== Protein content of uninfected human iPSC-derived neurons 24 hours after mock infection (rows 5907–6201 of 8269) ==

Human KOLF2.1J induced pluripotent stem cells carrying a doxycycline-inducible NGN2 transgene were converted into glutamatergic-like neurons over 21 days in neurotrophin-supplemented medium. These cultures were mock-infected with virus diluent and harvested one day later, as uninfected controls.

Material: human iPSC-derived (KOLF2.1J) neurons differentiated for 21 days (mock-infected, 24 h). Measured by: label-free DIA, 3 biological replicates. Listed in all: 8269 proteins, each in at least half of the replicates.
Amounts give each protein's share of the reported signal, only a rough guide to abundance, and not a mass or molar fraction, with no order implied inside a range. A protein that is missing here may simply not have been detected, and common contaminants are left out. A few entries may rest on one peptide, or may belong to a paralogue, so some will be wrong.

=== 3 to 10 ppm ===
Acetylcholinesterase (ACHE) [P22303]; Actin-related protein 8 (ACTR8) [Q9H981]; Uncharacterized aarF domain-containing protein kinase 5 (ADCK5) [Q3MIX3]; Adenylate cyclase type 2 (ADCY2) [Q08462]; Adenylate cyclase type 7 (ADCY7) [P51828]; Arf-GAP domain and FG repeat-containing protein 2 (AGFG2) [O95081]; Adenylate kinase isoenzyme 6 (AK6) [Q9Y3D8]; A-kinase anchor protein 6 (AKAP6) [Q13023]; UDP-N-acetylglucosamine transferase subunit ALG13 (ALG13) [Q9NP73]; Alpha-methylacyl-CoA racemase (AMACR) [Q9UHK6]; Amyloid beta precursor protein binding family B member 2 (APBB2) [Q92870]; Rho GTPase-activating protein 28 (ARHGAP28) [Q9P2N2]; ADP-ribosylation factor-like protein 6-interacting protein 6 (ARL6IP6) [Q8N6S5]; Ankyrin repeat and SOCS box protein 6 (ASB6) [Q9NWX5]; Serine-protein kinase ATM (ATM) [Q13315]; BBSome complex member BBS1 (BBS1) [Q8NFJ9]; BBSome complex member BBS7 (BBS7) [Q8IWZ6]; BCL2/adenovirus E1B 19 kDa protein-interacting protein 3-like (BNIP3L) [O60238]; Membrane protein BRI3 (BRI3) [O95415]; UPF0235 protein C15orf40 (C15orf40) [Q8WUR7]; Uncharacterized protein C3orf38 (C3orf38) [Q5JPI3]; Carbonic anhydrase 2 (CA2) [P00918]; CDK5 and ABL1 enzyme substrate 2 (CABLES2) [Q9BTV7]; Calretinin (CALB2) [P22676]; Calpain-10 (CAPN10) [Q9HC96]; Calpain-15 (CAPN15) [O75808]; Caspase-9 (CASP9) [P55211]; Coiled-coil and C2 domain-containing protein 1B (CC2D1B) [Q5T0F9].
Coiled-coil domain-containing protein 174 (CCDC174) [Q6PII3]; Protein Daple (CCDC88C) [Q9P219]; Serine-rich coiled-coil domain-containing protein 1 (CCSER1) [Q9C0I3]; CD2 antigen cytoplasmic tail-binding protein 2 (CD2BP2) [O95400]; Hsp90 co-chaperone Cdc37-like 1 (CDC37L1) [Q7L3B6]; Cadherin-7 (CDH7) [Q9ULB5]; Chromatin remodeling regulator CECR2 (CECR2) [Q9BXF3]; Cadherin EGF LAG seven-pass G-type receptor 2 (CELSR2) [Q9HCU4]; Beta-chimaerin (CHN2) [P52757]; Carbohydrate sulfotransferase 11 (CHST11) [Q9NPF2]; CKLF-like MARVEL transmembrane domain-containing protein 3 (CMTM3) [Q96MX0]; CCR4-NOT transcription complex subunit 8 (CNOT8) [Q9UFF9]; Cytochrome c oxidase assembly protein COX16 homolog, mitochondrial (COX16) [Q9P0S2]; Cytokine receptor-like factor 3 (CRLF3) [Q8IUI8]; D-ribitol-5-phosphate cytidylyltransferase (CRPPA) [A4D126]; Cullin-9 (CUL9) [Q8IWT3]; Cytochrome P450 2U1 (CYP2U1) [Q7Z449]; Diacylglycerol lipase-alpha (DAGLA) [Q9Y4D2]; Dysbindin domain-containing protein 1 (DBNDD1) [Q9H9R9]; Epithelial discoidin domain-containing receptor 1 (DDR1) [Q08345]; Probable ATP-dependent RNA helicase DDX10 (DDX10) [Q13206]; ATP-dependent RNA helicase DDX51 (DDX51) [Q8N8A6]; GATOR1 complex protein DEPDC5 (DEPDC5) [O75140]; Putative pre-mRNA-splicing factor ATP-dependent RNA helicase DHX32 (DHX32) [Q7L7V1]; Probable ATP-dependent RNA helicase DHX37 (DHX37) [Q8IY37]; Dynein axonemal assembly factor 9 (DNAAF9) [Q5TEA3]; Deoxyhypusine hydroxylase (DOHH) [Q9BU89]; Dystrobrevin beta (DTNB) [O60941].
RNA/RNP complex-1-interacting phosphatase (DUSP11) [O75319]; Dual specificity protein phosphatase 2 (DUSP2/DUSP4) [Q05923]; Protein ecdysoneless homolog (ECD) [O95905]; Endothelin-converting enzyme 1 (ECE1) [P42892]; ER degradation-enhancing alpha-mannosidase-like protein 2 (EDEM2) [Q9BV94]; ER membrane protein complex subunit 9 (EMC9) [Q9Y3B6]; Band 4.1-like protein 4A (EPB41L4A) [Q9HCS5]; Enhancer of polycomb homolog 1 (EPC1) [Q9H2F5]; Junctional adhesion molecule A (F11R) [Q9Y624]; Fatty acid desaturase 3 (FADS3) [Q9Y5Q0]; Fumarylacetoacetase (FAH) [P16930]; Constitutive coactivator of PPAR-gamma-like protein 2 (FAM120C) [Q9NX05]; Protein FAM221A (FAM221A) [A4D161]; Protein FAM234B (FAM234B) [A2RU67]; Protein FAM241B (FAM241B) [Q96D05]; F-box only protein 4 (FBXO4) [Q9UKT5]; F-box only protein 9 (FBXO9) [Q9UK97]; Fibroblast growth factor-binding protein 3 (FGFBP3) [Q8TAT2]; Forkhead box protein K2 (FOXK2) [Q01167]; GA-binding protein alpha chain (GABPA) [Q06546]; Polypeptide N-acetylgalactosaminyltransferase 11 (GALNT11) [Q8NCW6]; Gem-associated protein 6 (GEMIN6) [Q8WXD5]; GH3 domain-containing protein (GHDC) [Q8N2G8]; Glycerol kinase 2 (GK2) [Q14410]; mRNA export factor GLE1 (GLE1) [Q53GS7]; Glutaminase liver isoform, mitochondrial (GLS2) [Q9UI32]; Glycosyltransferase 8 domain-containing protein 1 (GLT8D1) [Q68CQ7]; Guanine nucleotide-binding protein subunit alpha-12 (GNA12) [Q03113].
G patch domain-containing protein 8 (GPATCH8) [Q9UKJ3]; GPN-loop GTPase 3 (GPN3) [Q9UHW5]; Growth factor receptor-bound protein 10 (GRB10) [Q13322]; GREB1-like protein (GREB1L) [Q9C091]; General transcription factor IIH subunit 4 (GTF2H4) [Q92759]; GDH/6PGL endoplasmic bifunctional protein (H6PD) [O95479]; Heparan-alpha-glucosaminide N-acetyltransferase (HGSNAT) [Q68CP4]; Helicase-like transcription factor (HLTF) [Q14527]; 3-hydroxy-3-methylglutaryl-CoA lyase, cytoplasmic (HMGCLL1) [Q8TB92]; 17-beta-hydroxysteroid dehydrogenase type 2 (HSD17B2) [P37059]; Alpha-L-iduronidase (IDUA) [P35475]; Protein turtle homolog B (IGSF9B) [Q9UPX0]; Inhibitor of nuclear factor kappa-B kinase-interacting protein (IKBIP) [Q70UQ0]; Interleukin-18 receptor 1 (IL18R1) [Q13478]; Inhibitor of growth protein 4 (ING4/ING5) [Q9UNL4]; Phosphatidylinositol 3,4,5-trisphosphate 5-phosphatase 2 (INPPL1) [O15357]; Integrator complex subunit 14 (INTS14) [Q96SY0]; Iron-responsive element-binding protein 2 (IREB2) [P48200]; Integrin alpha-V (ITGAV) [P06756]; Integrin beta-1-binding protein 1 (ITGB1BP1) [O14713]; Inositol 1,4,5-trisphosphate receptor-interacting protein (ITPRIP) [Q8IWB1]; Tyrosine-protein kinase JAK1 (JAK1) [P23458]; Potassium voltage-gated channel subfamily B member 1 (KCNB1) [Q14721]; G protein-activated inward rectifier potassium channel 4 (KCNJ5/KCNJ3) [P48544]; Dyslexia-associated protein KIAA0319-like protein (KIAA0319L) [Q8IZA0]; Uncharacterized protein KIAA2013 (KIAA2013) [Q8IYS2]; Kelch domain-containing protein 2 (KLHDC2) [Q9Y2U9]; Histone-lysine N-methyltransferase KMT5C (KMT5C) [Q86Y97].
Ligand-dependent nuclear receptor corepressor-like protein (LCORL) [Q8N3X6]; Octanoyl-[acyl-carrier-protein]:protein N-octanoyltransferase LIPT2, mitochondrial (LIPT2) [A6NK58]; Protein LLP homolog (LLPH) [Q9BRT6]; LIM domain only protein 3 (LMO3) [Q8TAP4]; Phosphatidate phosphatase LPIN1 (LPIN1) [Q14693]; Leucine-rich repeat and fibronectin type-III domain-containing protein 4 (LRFN4) [Q6PJG9]; Leucine-rich repeats and immunoglobulin-like domains protein 2 (LRIG2) [O94898]; Leucine-rich repeat-containing protein 4C (LRRC4C) [Q9HCJ2]; Leucine zipper protein 1 (LUZP1) [Q86V48]; Macrophage immunometabolism regulator (MACIR) [Q96GV9]; Transcription factor MafK (MAFK/MAFG) [O60675]; Melanoma-associated antigen E1 (MAGEE1) [Q9HCI5]; Mitochondrial assembly of ribosomal large subunit protein 1 (MALSU1) [Q96EH3]; Alpha-mannosidase 2 (MAN2A1) [Q16706]; Alpha-mannosidase 2x (MAN2A2) [P49641]; Ensconsin (MAP7) [Q14244]; Mitogen-activated protein kinase 4 (MAPK4) [P31152]; E3 ubiquitin-protein ligase MARCHF6 (MARCHF6) [O60337]; Mucolipin-1 (MCOLN1) [Q9GZU1]; Mitochondrial calcium uniporter regulator 1 (MCUR1) [Q96AQ8]; Maternal embryonic leucine zipper kinase (MELK) [Q14680]; 12S rRNA N(4)-cytidine methyltransferase METTL15 (METTL15) [A6NJ78]; Calcium uptake protein 2, mitochondrial (MICU2) [Q8IYU8]; Protein ENL (MLLT1) [Q03111]; 72 kDa type IV collagenase (MMP2) [P08253]; MOB kinase activator 3B (MOB3B) [Q86TA1]; rRNA methyltransferase 1, mitochondrial (MRM1) [Q6IN84]; Large ribosomal subunit protein uL30m (MRPL30) [Q8TCC3].
Mitochondrial nucleoid-associated protein 1 (MTNAP1) [Q9BSJ5]; 5-taurinomethyluridine-[tRNA] synthase subunit MTO1, mitochondrial (MTO1) [Q9Y2Z2]; Protein MTSS 2 (MTSS2) [Q765P7]; NEDD4-binding protein 2-like 2 (N4BP2L2) [Q92802]; N-acylneuraminate-9-phosphatase (NANP) [Q8TBE9]; NEDD4 family-interacting protein 1 (NDFIP1) [Q9BT67]; Protein kinase C-binding protein NELL1 (NELL1) [Q92832]; NF-kappa-B inhibitor epsilon (NFKBIE) [O00221]; Tumor necrosis factor receptor superfamily member 16 (NGFR) [P08138]; Nicolin-1 (NICN1) [Q9BSH3]; NmrA-like family domain-containing protein 1 (NMRAL1) [Q9HBL8]; Nucleolar protein 14 (NOP14) [P78316]; Ribosome biogenesis protein NOP53 (NOP53) [Q9NZM5]; Nuclear receptor subfamily 2 group C member 2 (NR2C2) [P49116]; Non-structural maintenance of chromosomes element 3 homolog (NSMCE3) [Q96MG7]; Protein N-terminal glutamine amidohydrolase (NTAQ1) [Q96HA8]; Neurotensin/neuromedin N (NTS) [P30990]; NEDD8 ultimate buster 1 (NUB1) [Q9Y5A7]; NAD-capped RNA hydrolase NUDT12 (NUDT12) [Q9BQG2]; NACHT and WD repeat domain-containing protein 2 (NWD2) [Q9ULI1]; Opioid growth factor receptor-like protein 1 (OGFRL1) [Q5TC84]; Paralemmin-3 (PALM3) [A6NDB9]; Protein PALS1 (PALS1) [Q8N3R9]; Poly [ADP-ribose] polymerase 2 (PARP2) [Q9UGN5]; Protocadherin-17 (PCDH17) [O14917]; Protocadherin-9 (PCDH9) [Q9HC56]; Protocadherin beta-11 (PCDHB11) [Q9Y5F2]; Protocadherin gamma-C4 (PCDHGC4) [Q9Y5F7].
Pre-mRNA cleavage complex 2 protein Pcf11 (PCF11) [O94913]; ProSAAS (PCSK1N) [Q9UHG2]; PDZ and LIM domain protein 4 (PDLIM4) [P50479]; Inactive tyrosine-protein kinase PEAK1 (PEAK1) [Q9H792]; Phosphatidylethanolamine N-methyltransferase (PEMT) [Q9UBM1]; Peroxisomal membrane protein PEX13 (PEX13) [Q92968]; E3 SUMO-protein ligase PIAS3 (PIAS3/PIAS2) [Q9Y6X2]; GPI ethanolamine phosphate transferase 2, catalytic subunit (PIGG) [Q5H8A4]; GPI ethanolamine phosphate transferase 3, catalytic subunit (PIGO) [Q8TEQ8]; Tissue-type plasminogen activator (PLAT) [P00750]; Paraneoplastic antigen Ma3 (PNMA3) [Q9UL41]; DNA-directed RNA polymerase III subunit RPC5 (POLR3E) [Q9NVU0]; Putative nuclear envelope pore membrane protein POM 121B (POM121B/POM121C/POM121) [A6NF01]; POU domain, class 2, transcription factor 1 (POU2F1) [P14859]; POU domain, class 4, transcription factor 1 (POU4F1) [Q01851]; Protein phosphatase 1 regulatory subunit 37 (PPP1R37) [O75864]; Serine/threonine-protein phosphatase 2A 55 kDa regulatory subunit B gamma isoform (PPP2R2C) [Q9Y2T4]; Protein kinase C theta type (PRKCQ) [Q04759]; Protein kinase C zeta type (PRKCZ) [Q05513]; Protein arginine N-methyltransferase 3 (PRMT3) [O60678]; Protein arginine N-methyltransferase 7 (PRMT7) [Q9NVM4]; Pre-mRNA-splicing factor 18 (PRPF18) [Q99633]; Serine protease 1 (PRSS1/TMPRSS13) [P07477]; PH and SEC7 domain-containing protein 1 (PSD) [A5PKW4]; PWWP domain-containing protein 2A (PWWP2A) [Q96N64]; Glutaminyl-peptide cyclotransferase-like protein (QPCTL) [Q9NXS2]; Ras-related protein Rab-28 (RAB28) [P51157]; Ras-related protein Rab-43 (RAB43) [Q86YS6].
Prenylated Rab acceptor protein 1 (RABAC1) [Q9UI14]; Cell cycle checkpoint control protein RAD9A (RAD9A) [Q99638]; Ras-associating and dilute domain-containing protein (RADIL) [Q96JH8]; RPA-related protein RADX (RADX) [Q6NSI4]; Ras-specific guanine nucleotide-releasing factor RalGPS1 (RALGPS1) [Q5JS13]; Probable RNA-binding protein 19 (RBM19) [Q9Y4C8]; RNA-binding protein 20 (RBM20) [Q5T481]; Recombining binding protein suppressor of hairless-like protein (RBPJL/RBPJ) [Q9UBG7]; Roquin-2 (RC3H2) [Q9HBD1]; Ribosomal oxygenase 1 (RIOX1) [Q9H6W3]; Ribonuclease H2 subunit A (RNASEH2A) [O75792]; Ribonuclease H2 subunit C (RNASEH2C) [Q8TDP1]; E3 ubiquitin-protein ligase RNF14 (RNF14) [Q9UBS8]; Ribose-5-phosphate isomerase (RPIA) [P49247]; Ribosomal RNA-processing protein 7 homolog A (RRP7A) [Q9Y3A4]; Replication termination factor 2 (RTF2) [Q9BY42]; Reticulon-2 (RTN2) [O75298]; Sodium channel protein type 7 subunit alpha (SCN7A) [Q01118]; Syndecan-3 (SDC3) [O75056]; Selenoprotein N (SELENON) [Q9NZV5]; Secretion-regulating guanine nucleotide exchange factor (SERGEF) [Q9UGK8]; Histone-lysine N-methyltransferase SETD1A (SETD1A) [O15047]; SET domain-containing protein 9 (SETD9) [Q8NE22]; E3 ubiquitin-protein ligase SH3RF1 (SH3RF1) [Q7Z6J0]; Shiftless antiviral inhibitor of ribosomal frameshifting protein (SHFL) [Q9NUL5]; Protein shisa-6 (SHISA6) [Q6ZSJ9]; Protein Shroom3 (SHROOM3/SHROOM2/SHROOM4) [Q8TF72]; Sialin (SLC17A5) [Q9NRA2].
Solute carrier family 26 member 6 (SLC26A6) [Q9BXS9]; Long-chain fatty acid transport protein 3 (SLC27A3) [Q5K4L6]; Proton myo-inositol cotransporter (SLC2A13) [Q96QE2]; Solute carrier family 35 member F6 (SLC35F6) [Q8N357]; Zinc transporter ZIP11 (SLC39A11) [Q8N1S5]; Zinc transporter ZIP3 (SLC39A3) [Q9BRY0]; Large neutral amino acids transporter small subunit 4 (SLC43A2) [Q8N370]; Sodium-dependent neutral amino acid transporter B(0)AT2 (SLC6A15) [Q9H2J7]; Sodium/hydrogen exchanger 9B2 (SLC9B2) [Q86UD5]; Nonsense-mediated mRNA decay factor SMG7 (SMG7) [Q92540]; Small integral membrane protein 11 (SMIM11) [P58511]; Transcription factor SOX-11 (SOX11) [P35716]; Spermatogenesis-associated protein 20 (SPATA20) [Q8TB22]; Spatacsin (SPG11) [Q96JI7]; Protein sprouty homolog 2 (SPRY2) [O43597]; Serine/threonine-protein kinase STK11 (STK11) [Q15831]; Serine/threonine-protein kinase 33 (STK33) [Q9BYT3]; Stomatin (STOM) [P27105]; Syntaxin-10 (STX10) [O60499]; Syntaxin-2 (STX2) [P32856]; Suppressor of fused homolog (SUFU) [Q9UMX1]; Transcription initiation protein SPT3 homolog (SUPT3H) [O75486]; Supervillin (SVIL) [O95425]; Tyrosine-protein kinase SYK (SYK) [P43405]; Synaptophysin-like protein 1 (SYPL1) [Q16563]; TGF-beta-activated kinase 1 and MAP3K7-binding protein 2 (TAB2) [Q9NYJ8]; Transcription initiation factor TFIID subunit 9 (TAF9/TAF9B) [Q16594]; Tax1-binding protein 1 (TAX1BP1) [Q86VP1].
TBC1 domain family member 22A (TBC1D22A) [Q8WUA7]; Transcription elongation factor, mitochondrial (TEFM) [Q96QE5]; Dimethyladenosine transferase 2, mitochondrial (TFB2M) [Q9H5Q4]; tRNA (32-2'-O)-methyltransferase regulator THADA (THADA) [Q6YHU6]; THAP domain-containing protein 11 (THAP11) [Q96EK4]; Mitochondrial import inner membrane translocase subunit Tim10 (TIMM10) [P62072]; Mitochondrial import inner membrane translocase subunit Tim9 (TIMM9) [Q9Y5J7]; Tight junction protein 2 (TJP2) [Q9UDY2]; Thymidine kinase 2, mitochondrial (TK2) [O00142]; Serine/threonine-protein kinase tousled-like 1 (TLK1/TLK2) [Q9UKI8]; Transmembrane protein 151B (TMEM151B) [Q8IW70]; Transmembrane protein 186 (TMEM186) [Q96B77]; Transmembrane protein 209 (TMEM209) [Q96SK2]; Trimeric intracellular cation channel type A (TMEM38A) [Q9H6F2]; Tumor necrosis factor receptor superfamily member 10B (TNFRSF10B) [O14763]; Tumor necrosis factor receptor superfamily member 21 (TNFRSF21) [O75509]; TNFAIP3-interacting protein 1 (TNIP1) [Q15025]; Mitochondrial import receptor subunit TOM5 homolog (TOMM5) [Q8N4H5]; Torsin-1B (TOR1B) [O14657]; Apoptosis-stimulating of p53 protein 2 (TP53BP2) [Q13625]; Mitochondrial tRNA-specific 2-thiouridylase 1 (TRMU) [O75648]; tRNA-splicing endonuclease subunit Sen34 (TSEN34) [Q9BSV6]; Tetraspanin-4 (TSPAN4) [O14817]; Testis-specific Y-encoded-like protein 5 (TSPYL5) [Q86VY4]; Twinkle mtDNA helicase (TWNK) [Q96RR1]; Ubiquitin-associated protein 2 (UBAP2) [Q5T6F2]; Up-regulator of cell proliferation (URGCP) [Q8TCY9]; Ubiquitin-related modifier 1 (URM1) [Q9BTM9].
Ubiquitin carboxyl-terminal hydrolase 30 (USP30) [Q70CQ3]; von Willebrand factor A domain-containing protein 8 (VWA8) [A3KMH1]; WASH complex subunit 2C (WASHC2C) [Q9Y4E1]; WW domain-binding protein 4 (WBP4) [O75554]; WD repeat and coiled-coil-containing protein (WDCP) [Q9H6R7]; WD repeat-containing protein 35 (WDR35) [Q9P2L0]; Integrator complex assembly factor WDR73 (WDR73) [Q6P4I2]; WD and tetratricopeptide repeats protein 1 (WDTC1) [Q8N5D0]; Protein Wnt-5a (WNT5A) [P41221]; Zinc finger and BTB domain-containing protein 10 (ZBTB10) [Q96DT7]; Zinc finger CCCH-type with G patch domain-containing protein (ZGPAT) [Q8N5A5]; Zinc finger protein 24 (ZNF24) [P17028]; Zinc finger protein 324A (ZNF324/ZNF324B) [O75467]; Zinc finger protein 48 (ZNF48) [Q96MX3]; Zinc finger protein 609 (ZNF609) [O15014].